== Plasmodium falciparum Cytoadherence linked asexual protein 2 (PF3D7_0220800) [O96279] ==

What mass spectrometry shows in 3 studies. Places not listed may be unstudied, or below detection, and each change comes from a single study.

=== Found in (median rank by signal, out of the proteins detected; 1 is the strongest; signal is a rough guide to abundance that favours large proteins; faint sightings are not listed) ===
- asexual blood stage (Plasmodium falciparum with Homo sapiens)  no. 1900 of 5900 (1 study)
- cultured cells  no. 2200 of 3800 (2 studies, 1800 to 2700)
- gametocytes  no. 2700 of 4300 (1 study)